Glycinin G1 (GY1) in Glycine max [P04776]

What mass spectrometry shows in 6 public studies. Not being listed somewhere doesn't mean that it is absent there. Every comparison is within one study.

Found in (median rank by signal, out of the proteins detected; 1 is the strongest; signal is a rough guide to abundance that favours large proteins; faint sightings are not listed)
- alternative protein food; rank 1 of 4300 (1 study)
- miso (microbial community with Glycine max); rank 1 of 1200 (1 study)
- tofu; rank 2 of 1300 (1 study)
- seed; rank 2 of 1800 (2 studies, 2 to 3)
- tempeh (microbial community with Glycine max); rank 2 of 1100 (1 study)
- soy milk; rank 3 of 160 (1 study)
- soy sauce (microbial community with Glycine max); rank 6 of 67 (1 study)

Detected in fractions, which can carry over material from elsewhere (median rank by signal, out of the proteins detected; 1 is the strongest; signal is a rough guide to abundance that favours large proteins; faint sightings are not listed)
- seed, protein isolate; rank 5 of 220 (1 study)